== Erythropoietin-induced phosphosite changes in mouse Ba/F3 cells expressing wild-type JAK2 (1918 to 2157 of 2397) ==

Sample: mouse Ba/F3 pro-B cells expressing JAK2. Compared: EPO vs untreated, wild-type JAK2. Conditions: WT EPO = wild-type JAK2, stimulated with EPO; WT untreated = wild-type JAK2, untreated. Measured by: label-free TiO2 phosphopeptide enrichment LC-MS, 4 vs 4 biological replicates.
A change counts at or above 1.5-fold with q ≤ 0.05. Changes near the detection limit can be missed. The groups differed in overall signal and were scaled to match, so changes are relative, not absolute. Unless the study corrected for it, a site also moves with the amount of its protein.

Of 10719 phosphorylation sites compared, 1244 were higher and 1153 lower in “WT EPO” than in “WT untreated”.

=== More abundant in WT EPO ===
Sytl3 S230, Synaptotagmin-like protein 3 [Q99N48]  1.9-fold, 4/4 agree
Coro1b S415, Coronin-1B [Q9WUM3]  1.9-fold, 4/4 agree
Msh6 S285, DNA mismatch repair protein Msh6 [P54276]  1.9-fold, 4/4 agree
Etv6 S185, Transcription factor ETV6 [P97360]  1.9-fold, 4/4 agree
Mideas S456, Mitotic deacetylase associated SANT domain protein [E9Q2I4]  1.9-fold, 4/4 agree
Sub1 S17, Activated RNA polymerase II transcriptional coactivator p15 [P11031]  1.9-fold, 4/4 agree
Son S55, Protein SON [Q9QX47]  1.9-fold, 4/4 agree
Orc1 S376, Origin recognition complex subunit 1 [Q9Z1N2]  1.9-fold, 4/4 agree
Rpl27a S68, Large ribosomal subunit protein uL15 [P14115]  1.9-fold, 4/4 agree
Tmc8 S658, Transmembrane channel-like protein 8 [Q7TN58]  1.9-fold, 4/4 agree
Prrc2c S102, Protein PRRC2C [Q3TLH4]  1.9-fold, 3/3 agree
Dennd4a T1197, DENN domain containing 4A [E9Q8V6]  1.9-fold, 3/3 agree
Ikzf2 S369, Zinc finger protein Helios [P81183]  1.9-fold, 4/4 agree
Fam53b S269, Protein FAM53B [Q8BGR5]  1.9-fold, 2/2 agree
Rpl12 S38, Large ribosomal subunit protein uL11 [P35979]  1.9-fold, 4/4 agree
Map3k3 S169, Mitogen-activated protein kinase kinase kinase 3 [Q61084]  1.9-fold, 3/3 agree
Gatad2a T185, Transcriptional repressor p66 alpha [Q8CHY6]  1.9-fold, 4/4 agree
Nek7 S188, Serine/threonine-protein kinase Nek7 [Q9ES74]  1.9-fold, 4/4 agree
Trim65 S89, E3 ubiquitin-protein ligase TRIM65 [Q8BFW4]  1.9-fold, 3/3 agree
Ripor2 S582, Rho family-interacting cell polarization regulator 2 [Q80U16]  1.9-fold, 3/3 agree
Ampd2 S135, AMP deaminase 2 [Q9DBT5]  1.9-fold, 3/3 agree
Mpp1 S243, 55 kDa erythrocyte membrane protein [P70290]  1.9-fold, 4/4 agree
Lmna T19, Prelamin-A/C [P48678]  1.9-fold, 4/4 agree
Fyb1 S114, FYN-binding protein 1 [O35601]  1.9-fold, 4/4 agree
Usp9x S590, Ubiquitin carboxyl-terminal hydrolase 9X [P70398]  1.9-fold, 4/4 agree
Srrm1 S816, Serine/arginine repetitive matrix protein 1 [Q52KI8]  1.9-fold, 4/4 agree
Eml3 S199, Echinoderm microtubule-associated protein-like 3 [Q8VC03]  1.9-fold, 4/4 agree
Mybbp1a S1244, Myb-binding protein 1A [Q7TPV4]  1.9-fold, 4/4 agree
Myef2 S422, Myelin expression factor 2 [Q8C854]  1.9-fold, 4/4 agree
Chmp1a S182, Charged multivesicular body protein 1a [Q921W0]  1.9-fold, 4/4 agree
Arfgap1 S246, ADP-ribosylation factor GTPase-activating protein 1 [Q9EPJ9]  1.9-fold, 4/4 agree
Cert1 S377, Ceramide transfer protein [Q9EQG9]  1.9-fold, 4/4 agree
Rhox5 S141, Homeobox protein Rhox5 [P52651]  1.9-fold, 4/4 agree
Ranbp3 S40, Ran-binding protein 3 [Q9CT10]  1.9-fold, 4/4 agree
Arfgef1 S1566, Brefeldin A-inhibited guanine nucleotide-exchange protein 1 [G3X9K3]  1.9-fold, 4/4 agree
Smim13 S70, Small integral membrane protein 13 [E9Q942]  1.9-fold, 4/4 agree
Tpr S2223, Nucleoprotein TPR [F6ZDS4]  1.9-fold, 4/4 agree
Kat7 S82, Histone acetyltransferase KAT7 [Q5SVQ0]  1.9-fold, 3/3 agree
Hectd4 T2503, HECT domain E3 ubiquitin protein ligase 4 [E9Q2E4]  1.8-fold, 4/4 agree
Asxl2 S434, Putative Polycomb group protein ASXL2 [Q8BZ32]  1.8-fold, 4/4 agree
Arid4b S830, AT-rich interactive domain-containing protein 4B [A2CG63]  1.8-fold, 4/4 agree
Arhgap11a S708, Rho GTPase-activating protein 11A [Q80Y19]  1.8-fold, 4/4 agree
Tab2 S450, TGF-beta-activated kinase 1 and MAP3K7-binding protein 2 [Q99K90]  1.8-fold, 4/4 agree
Add3 S681, Gamma-adducin [Q9QYB5]  1.8-fold, 4/4 agree
Eprs1 S434, Bifunctional glutamate/proline--tRNA ligase [Q8CGC7]  1.8-fold, 4/4 agree
Rhbdf2 S60, Inactive rhomboid protein 2 [Q80WQ6]  1.8-fold, 4/4 agree
Pten S385, Phosphatidylinositol 3,4,5-trisphosphate 3-phosphatase and dual-specificity protein phosphatase PTEN [O08586]  1.8-fold, 4/4 agree
Aak1 S844, AP2-associated protein kinase 1 [Q3UHJ0]  1.8-fold, 4/4 agree
Tagln2 S163, Transgelin-2 [Q9WVA4]  1.8-fold, 4/4 agree
Fam83h S639, Protein FAM83H [Q148V8]  1.8-fold, 4/4 agree
Orc1 S377, Origin recognition complex subunit 1 [Q9Z1N2]  1.8-fold, 4/4 agree
Nup188 S1727, Nucleoporin NUP188 [Q6ZQH8]  1.8-fold, 4/4 agree
Csnk1d S396, Casein kinase I isoform delta [Q9DC28]  1.8-fold, 4/4 agree
Zfp36l1 S54, mRNA decay activator protein ZFP36L1 [P23950]  1.8-fold, 4/4 agree
Mrnip S132, MRN complex-interacting protein [Q9D1F5]  1.8-fold, 4/4 agree
Pcm1 S378, Pericentriolar material 1 protein [Q9R0L6]  1.8-fold, 3/3 agree
Wdr24 S470, GATOR2 complex protein WDR24 [Q8CFJ9]  1.8-fold, 4/4 agree
Xrcc1 S484, DNA repair protein XRCC1 [Q60596]  1.8-fold, 4/4 agree
Phka2 S729, Phosphorylase b kinase regulatory subunit alpha, liver isoform [Q8BWJ3]  1.8-fold, 4/4 agree
Dhx16 S103 and/or S105, DEAH-box helicase 16 [Q05BH3]  1.8-fold, 4/4 agree
Ddx21 S538, Nucleolar RNA helicase 2 [Q9JIK5]  1.8-fold, 3/3 agree
Csde1 S123, Cold shock domain-containing protein E1 [Q91W50]  1.8-fold, 4/4 agree
Rps20 T9, Small ribosomal subunit protein uS10 [P60867]  1.8-fold, 4/4 agree
Pnpo S164, Pyridoxine-5'-phosphate oxidase [Q91XF0]  1.8-fold, 4/4 agree
Zc3hav1 S344, Zinc finger CCCH-type antiviral protein 1 [Q3UPF5]  1.8-fold, 3/3 agree
Ppp2r5d S565, Serine/threonine-protein phosphatase 2A 56 kDa regulatory subunit [Q91V89]  1.8-fold, 4/4 agree
Q922M7 S193, Ashwin  1.8-fold, 4/4 agree
Prrc2c S853, Protein PRRC2C [Q3TLH4]  1.8-fold, 4/4 agree
Tagln2 S7, Transgelin-2 [Q9WVA4]  1.8-fold, 4/4 agree
Map2k4 S392, Dual specificity mitogen-activated protein kinase kinase 4 [P47809]  1.8-fold, 4/4 agree
Atrx S801, Transcriptional regulator ATRX [Q61687]  1.8-fold, 4/4 agree
Washc2 S533, WASH complex subunit 2 [Q6PGL7]  1.8-fold, 4/4 agree
Med19 T192, Mediator of RNA polymerase II transcription subunit 19 [Q8C1S0]  1.8-fold, 2/2 agree
Mybbp1a S1160, Myb-binding protein 1A [Q7TPV4]  1.8-fold, 4/4 agree
Hnrnpa2b1 S344, Heterogeneous nuclear ribonucleoproteins A2/B1 [O88569]  1.8-fold, 4/4 agree
Tln1 S1328, Talin-1 [P26039]  1.8-fold, 4/4 agree
Cast S324, Calpastatin [P51125]  1.8-fold, 4/4 agree
Dlgap5 S328, Disks large-associated protein 5 [Q8K4R9]  1.8-fold, 4/4 agree
Ilf3 S60, Interleukin enhancer-binding factor 3 [Q9Z1X4]  1.8-fold, 4/4 agree
Bicd2 S817, Protein bicaudal D homolog 2 [Q921C5]  1.8-fold, 4/4 agree
Tle1 S261, Transducin-like enhancer protein 1 [Q62440]  1.8-fold, 4/4 agree
Wrnip1 S75, ATPase WRNIP1 [Q91XU0]  1.8-fold, 4/4 agree
Mia2 S1117, Melanoma inhibitory activity protein 2 [Q91ZV0]  1.8-fold, 4/4 agree
Ddx41 S23, Probable ATP-dependent RNA helicase DDX41 [Q91VN6]  1.8-fold, 4/4 agree
Rbm17 S222, Splicing factor 45 [Q8JZX4]  1.8-fold, 4/4 agree
Ppp1r9b S100, Neurabin-2 [Q6R891]  1.8-fold, 4/4 agree
Rps6ka4 S681, Ribosomal protein S6 kinase alpha-4 [Q9Z2B9]  1.8-fold, 2/2 agree
Bop1 S84, Ribosome biogenesis protein BOP1 [P97452]  1.8-fold, 4/4 agree
Ticrr S599, Treslin [Q8BQ33]  1.8-fold, 4/4 agree
Eif4g1 S1231, Eukaryotic translation initiation factor 4 gamma 1 [Q6NZJ6]  1.8-fold, 4/4 agree
Prrc2a S761, Protein PRRC2A [Q7TSC1]  1.8-fold, 4/4 agree
Gm20390 S240, Nucleoside diphosphate kinase [E9PZF0]  1.8-fold, 3/3 agree
Asxl2 S373, Putative Polycomb group protein ASXL2 [Q8BZ32]  1.8-fold, 4/4 agree
Ccnyl1 S118, Cyclin-Y-like protein 1 [D3YUJ3]  1.8-fold, 4/4 agree
Cdkn1a S2, Cyclin-dependent kinase inhibitor 1 [P39689]  1.8-fold, 4/4 agree
Cdkn2aip S126, CDKN2A-interacting protein [Q8BI72]  1.8-fold, 3/3 agree
Rbm15 S670, RNA-binding protein 15 [Q0VBL3]  1.8-fold, 4/4 agree
Ube2o S510, (E3-independent) E2 ubiquitin-conjugating enzyme UBE2O [Q6ZPJ3]  1.8-fold, 4/4 agree
Scaf11 S855, SR-related CTD-associated factor 11 [E9PZM7]  1.8-fold, 4/4 agree
Pag1 S379, Phosphoprotein associated with glycosphingolipid-enriched microdomains 1 [Q3U1F9]  1.8-fold, 3/3 agree
Zzef1 T1519, Zinc finger ZZ-type and EF-hand domain-containing protein 1 [Q5SSH7]  1.8-fold, 3/3 agree
Max S11, Protein max [P28574]  1.8-fold, 3/3 agree
Dync1i2 S86, Cytoplasmic dynein 1 intermediate chain 2 [O88487]  1.8-fold, 4/4 agree
Ccp110 S129, Centriolar coiled-coil protein of 110 kDa [Q7TSH4]  1.8-fold, 3/3 agree
Tom1 S462, Target of Myb1 membrane trafficking protein [O88746]  1.8-fold, 4/4 agree
Camsap1 S1041, Calmodulin-regulated spectrin-associated protein 1 [A2AHC3]  1.8-fold, 4/4 agree
Arhgap25 S363, Rho GTPase-activating protein 25 [Q8BYW1]  1.8-fold, 4/4 agree
Polr1f S325, DNA-directed RNA polymerase I subunit RPA43 [Q78WZ7]  1.8-fold, 4/4 agree
Ubr4 S2889, E3 ubiquitin-protein ligase UBR4 [A2AN08]  1.8-fold, 4/4 agree
Dcaf5 S631, DDB1- and CUL4-associated factor 5 [Q80T85]  1.8-fold, 4/4 agree
Tpd52l2 S12, Tumor protein D54 [Q9CYZ2]  1.8-fold, 4/4 agree
Mrtfa S548, Myocardin-related transcription factor A [Q8K4J6]  1.8-fold, 3/3 agree
Brwd1 S1810, Bromodomain and WD repeat-containing protein 1 [Q921C3]  1.8-fold, 4/4 agree
Smarcad1 T54, SWI/SNF-related matrix-associated actin-dependent regulator of chromatin subfamily A containing DEAD/H box 1 [Q04692]  1.8-fold, 4/4 agree
Git2 S463, ARF GTPase-activating protein GIT2 [Q9JLQ2]  1.8-fold, 4/4 agree
Map2k4 T389, Dual specificity mitogen-activated protein kinase kinase 4 [P47809]  1.8-fold, 4/4 agree
Nek9 S20, Serine/threonine-protein kinase Nek9 [Q8K1R7]  1.8-fold, 4/4 agree
Kri1 S177 and/or S178, Protein KRI1 homolog [Q8VDQ9]  1.8-fold, 4/4 agree
Arhgap6 S824, Rho GTPase-activating protein 6 [O54834]  1.8-fold, 4/4 agree
Cmtr1 S27, Cap-specific mRNA (nucleoside-2'-O-)-methyltransferase 1 [Q9DBC3]  1.8-fold, 4/4 agree

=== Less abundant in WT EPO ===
Arhgap30 S875, Rho GTPase-activating protein 30 [Q640N3]  1.7-fold, 4/4 agree
Mycbp2 S2884, E3 ubiquitin-protein ligase MYCBP2 [Q7TPH6]  1.7-fold, 4/4 agree
Samhd1 S49, Deoxynucleoside triphosphate triphosphohydrolase SAMHD1 [Q60710]  1.7-fold, 4/4 agree
Topors T492, E3 ubiquitin-protein ligase Topors [Q80Z37]  1.7-fold, 4/4 agree
Topors S499, E3 ubiquitin-protein ligase Topors [Q80Z37]  1.7-fold, 4/4 agree
Topors S500, E3 ubiquitin-protein ligase Topors [Q80Z37]  1.7-fold, 4/4 agree
Tle4 S208, Transducin-like enhancer protein 4 [Q62441]  1.7-fold, 4/4 agree
Sptbn1 S1447, Spectrin beta chain, non-erythrocytic 1 [Q62261]  1.7-fold, 3/3 agree
Tut7 S891, Terminal uridylyltransferase 7 [Q5BLK4]  1.7-fold, 4/4 agree
Hdgf S202, Hepatoma-derived growth factor [P51859]  1.7-fold, 3/3 agree
Smarcad1 S96, SWI/SNF-related matrix-associated actin-dependent regulator of chromatin subfamily A containing DEAD/H box 1 [Q04692]  1.7-fold, 2/2 agree
Ncor1 S224, Nuclear receptor corepressor 1 [Q60974]  1.7-fold, 4/4 agree
Kdm3a S325, Lysine-specific demethylase 3A [Q6PCM1]  1.7-fold, 4/4 agree
Prpf31 S450, U4/U6 small nuclear ribonucleoprotein Prp31 [Q8CCF0]  1.7-fold, 4/4 agree
Adrm1 S211, Proteasomal ubiquitin receptor ADRM1 [Q9JKV1]  1.7-fold, 4/4 agree
Nisch S1373, Nischarin [Q80TM9]  1.7-fold, 2/2 agree
Rbm27 S120, RNA-binding protein 27 [Q5SFM8]  1.7-fold, 4/4 agree
Steap3 S20, Metalloreductase STEAP3 [Q8CI59]  1.7-fold, 4/4 agree
Nherf1 S275, Na(+)/H(+) exchange regulatory cofactor NHE-RF1 [P70441]  1.7-fold, 4/4 agree
Ptpn12 S670, Tyrosine-protein phosphatase non-receptor type 12 [P35831]  1.7-fold, 4/4 agree
Pla2g4a S434, Cytosolic phospholipase A2 [P47713]  1.7-fold, 4/4 agree
Nfx1 S49, Transcriptional repressor NF-X1 [B1AY10]  1.7-fold, 4/4 agree
Thoc2 S1514, THO complex subunit 2 [B1AZI6]  1.7-fold, 4/4 agree
Hrh1 S344, Histamine H1 receptor [P70174]  1.7-fold, 4/4 agree
Hrh1 S347, Histamine H1 receptor [P70174]  1.7-fold, 4/4 agree
Q3TEI4 S960, Uncharacterized protein C15orf39 homolog  1.7-fold, 4/4 agree
Msl1 T398, Male-specific lethal 1 homolog [Q6PDM1]  1.7-fold, 4/4 agree
Trip12 S77, E3 ubiquitin-protein ligase TRIP12 [G5E870]  1.7-fold, 4/4 agree
Ranbp2 T896, E3 SUMO-protein ligase RanBP2 [Q9ERU9]  1.7-fold, 4/4 agree
Relch S180 and/or T183 and/or S186, RAB11-binding protein RELCH [Q148V7]  1.7-fold, 4/4 agree
Kdm1a S850, Lysine-specific histone demethylase 1A [Q6ZQ88]  1.7-fold, 2/2 agree
Rnf169 S355, E3 ubiquitin-protein ligase RNF169 [E9Q7F2]  1.7-fold, 4/4 agree
Zcchc2 S641 and/or S644, Zinc finger CCHC domain-containing protein 2 [Q69ZB8]  1.7-fold, 4/4 agree
Map3k7 S432, Mitogen-activated protein kinase kinase kinase 7 [Q62073]  1.7-fold, 2/2 agree
Arhgef11 T698, Rho guanine nucleotide exchange factor 11 [Q68FM7]  1.7-fold, 4/4 agree
Hectd1 S1576, E3 ubiquitin-protein ligase HECTD1 [Q69ZR2]  1.7-fold, 4/4 agree
Plekha4 S562, Pleckstrin homology domain-containing family A member 4 [Q8VC98]  1.7-fold, 4/4 agree
Fxr2 S604, Fragile X mental retardation syndrome-related protein 2 [Q9WVR4]  1.7-fold, 4/4 agree
Ncoa3 S544, Nuclear receptor coactivator 3 [O09000]  1.7-fold, 4/4 agree
Znf592 S145, Zinc finger protein 592 [Q8BHZ4]  1.7-fold, 4/4 agree
Spag9 S730, C-Jun-amino-terminal kinase-interacting protein 4 [Q58A65]  1.7-fold, 4/4 agree
Smc6 S1095, Structural maintenance of chromosomes protein 6 [Q924W5]  1.7-fold, 3/3 agree
Lrba S994, Lipopolysaccharide-responsive and beige-like anchor protein [Q9ESE1]  1.7-fold, 3/3 agree
Srsf10 S253, Serine/arginine-rich splicing factor 10 [Q9R0U0]  1.7-fold, 4/4 agree
Srsf10 S249 and/or S251, Serine/arginine-rich splicing factor 10 [Q9R0U0]  1.7-fold, 4/4 agree
Cert1 S123, Ceramide transfer protein [Q9EQG9]  1.7-fold, 3/3 agree
Son S256, Protein SON [Q9QX47]  1.7-fold, 4/4 agree
Smarcad1 S145, SWI/SNF-related matrix-associated actin-dependent regulator of chromatin subfamily A containing DEAD/H box 1 [Q04692]  1.6-fold, 4/4 agree
Steap3 S17, Metalloreductase STEAP3 [Q8CI59]  1.6-fold, 4/4 agree
Rad51ap1 S149, RAD51-associated protein 1 [Q8C551]  1.6-fold, 4/4 agree
Tmcc1 S134, Transmembrane and coiled-coil domains protein 1 [Q69ZZ6]  1.6-fold, 4/4 agree
Srrm1 T913, Serine/arginine repetitive matrix protein 1 [Q52KI8]  1.6-fold, 4/4 agree
Tfe3 S553, Transcription factor E3 [Q64092]  1.6-fold, 4/4 agree
Camsap1 S734 and/or S736, Calmodulin-regulated spectrin-associated protein 1 [A2AHC3]  1.6-fold, 4/4 agree
Trip12 S241, E3 ubiquitin-protein ligase TRIP12 [G5E870]  1.6-fold, 4/4 agree
Spen S1773, Msx2-interacting protein [Q62504]  1.6-fold, 4/4 agree
Zeb1 S682, Zinc finger E-box-binding homeobox 1 [Q64318]  1.6-fold, 4/4 agree
Arhgef2 S151, Rho guanine nucleotide exchange factor 2 [Q60875]  1.6-fold, 4/4 agree
Atxn3 S273, Ataxin-3 [Q9CVD2]  1.6-fold, 4/4 agree
Pcf11 S373, Pre-mRNA cleavage complex 2 protein Pcf11 [G3X9Z4]  1.6-fold, 4/4 agree
Pcf11 S371, Pre-mRNA cleavage complex 2 protein Pcf11 [G3X9Z4]  1.6-fold, 4/4 agree
Golgb1 S1751, Golgin B1 [E9QAH1]  1.6-fold, 4/4 agree
Sh2d3c S341, SH2 domain-containing protein 3C [Q9QZS8]  1.6-fold, 3/3 agree
Glcci1 S136, Glucocorticoid-induced transcript 1 protein [Q8K3I9]  1.6-fold, 4/4 agree
Fancm S1368, Fanconi anemia group M protein homolog [Q8BGE5]  1.6-fold, 4/4 agree
Chd3 T1593, Chromodomain helicase DNA binding protein 3 [B1AR17]  1.6-fold, 4/4 agree
Atp5f1b S529, ATP synthase F(1) complex catalytic subunit beta, mitochondrial [P56480]  1.6-fold, 4/4 agree
Cybc1 S168, Cytochrome b-245 chaperone 1 [Q3TYS2]  1.6-fold, 4/4 agree
Zfpm1 S662, Zinc finger protein ZFPM1 [O35615]  1.6-fold, 4/4 agree
Ppp6r3 T820, Serine/threonine-protein phosphatase 6 regulatory subunit 3 [Q922D4]  1.6-fold, 4/4 agree
Spns3 T511, Protein spinster homolog 3 [Q9D232]  1.6-fold, 4/4 agree
Znf592 S142, Zinc finger protein 592 [Q8BHZ4]  1.6-fold, 4/4 agree
Pds5b S1381, Sister chromatid cohesion protein PDS5 homolog B [Q4VA53]  1.6-fold, 4/4 agree
Mki67 S2545, Proliferation marker protein Ki-67 [E9PVX6]  1.6-fold, 3/3 agree
Fxr2 S602, Fragile X mental retardation syndrome-related protein 2 [Q9WVR4]  1.6-fold, 4/4 agree
Ubn1 S493, Ubinuclein-1 [Q4G0F8]  1.6-fold, 4/4 agree
Samsn1 S97, SAM domain-containing protein SAMSN-1 [P57725]  1.6-fold, 4/4 agree
Jund S249, Transcription factor JunD [P15066]  1.6-fold, 4/4 agree
Arhgef2 S163, Rho guanine nucleotide exchange factor 2 [Q60875]  1.6-fold, 4/4 agree
Slk S643, STE20-like serine/threonine-protein kinase [O54988]  1.6-fold, 4/4 agree
Atg9a S828, Autophagy-related protein 9A [Q68FE2]  1.6-fold, 4/4 agree
Jund S253, Transcription factor JunD [P15066]  1.6-fold, 4/4 agree
Slc16a1 S461, Monocarboxylate transporter 1 [P53986]  1.6-fold, 4/4 agree
Srsf7 S216, Serine/arginine-rich splicing factor 7 [Q8BL97]  1.6-fold, 4/4 agree
Znf609 S577, Zinc finger protein 609 [Q8BZ47]  1.6-fold, 4/4 agree
Tfe3 S557, Transcription factor E3 [Q64092]  1.6-fold, 4/4 agree
Eif4ebp1 T36, Eukaryotic translation initiation factor 4E-binding protein 1 [Q60876]  1.6-fold, 4/4 agree
Stag1 S24, Cohesin subunit SA-1 [Q9D3E6]  1.6-fold, 4/4 agree
Ksr1 S518, Kinase suppressor of Ras 1 [Q61097]  1.6-fold, 3/3 agree
Atf7 S97, Cyclic AMP-dependent transcription factor ATF-7 [Q8R0S1]  1.6-fold, 4/4 agree
Atf7 T101, Cyclic AMP-dependent transcription factor ATF-7 [Q8R0S1]  1.6-fold, 4/4 agree
Arfgef2 S218, Brefeldin A-inhibited guanine nucleotide-exchange protein 2 [A2A5R2]  1.6-fold, 4/4 agree
Rfc1 S363, Replication factor C subunit 1 [P35601]  1.6-fold, 4/4 agree
Pnn S100, Pinin [O35691]  1.6-fold, 4/4 agree
Pwp2 S902, Periodic tryptophan protein 2 homolog [Q8BU03]  1.6-fold, 4/4 agree
Sema6b T710 and/or T714, Semaphorin-6B [O54951]  1.6-fold, 4/4 agree
Cep170b T541, Centrosomal protein of 170 kDa protein B [Q80U49]  1.6-fold, 4/4 agree
Rere S679, Arginine-glutamic acid dipeptide repeats protein [Q80TZ9]  1.6-fold, 4/4 agree
Srrm2 S452, Serine/arginine repetitive matrix protein 2 [Q8BTI8]  1.6-fold, 4/4 agree
Svil S50, Supervillin [Q8K4L3]  1.6-fold, 4/4 agree
Acin1 S479, Apoptotic chromatin condensation inducer in the nucleus [Q9JIX8]  1.6-fold, 4/4 agree
Naca S2138, Nascent polypeptide-associated complex subunit alpha, muscle-specific form [P70670]  1.6-fold, 4/4 agree
Bclaf1 S183, Bcl-2-associated transcription factor 1 [Q8K019]  1.6-fold, 4/4 agree
Iws1 S321, Protein IWS1 homolog [Q8C1D8]  1.6-fold, 4/4 agree
Ppp2r5a S41, Serine/threonine-protein phosphatase 2A 56 kDa regulatory subunit alpha isoform [Q6PD03]  1.6-fold, 4/4 agree
Rprd1a S156, Regulation of nuclear pre-mRNA domain-containing protein 1A [Q8VDS4]  1.6-fold, 4/4 agree
Eif3c S39, Eukaryotic translation initiation factor 3 subunit C [Q8R1B4]  1.6-fold, 4/4 agree
Fam53c S232, Protein FAM53C [Q8BXQ8]  1.6-fold, 4/4 agree
Hexim2 S80, Protein HEXIM2 [Q3TVI4]  1.6-fold, 4/4 agree
Yipf6 S7, Protein YIPF6 [Q8BR70]  1.6-fold, 4/4 agree
Phf10 S17, PHD finger protein 10 [Q9D8M7]  1.6-fold, 4/4 agree
Tjp2 S902, Tight junction protein 2 [Q9Z0U1]  1.6-fold, 4/4 agree
Pcyt1a S350, Choline-phosphate cytidylyltransferase A [P49586]  1.6-fold, 4/4 agree
Dnmt3a T257, DNA (cytosine-5)-methyltransferase 3A [O88508]  1.6-fold, 4/4 agree
Rnmt S11, mRNA cap guanine-N(7) methyltransferase [Q9D0L8]  1.6-fold, 4/4 agree
Mdn1 S5012, Midasin [A2ANY6]  1.6-fold, 4/4 agree
Rbm25 S672, RNA-binding protein 25 [B2RY56]  1.6-fold, 4/4 agree
Cert1 S126, Ceramide transfer protein [Q9EQG9]  1.6-fold, 4/4 agree
Atrx S719, Transcriptional regulator ATRX [Q61687]  1.6-fold, 4/4 agree
Hnrnpu S247, Heterogeneous nuclear ribonucleoprotein U [Q8VEK3]  1.6-fold, 4/4 agree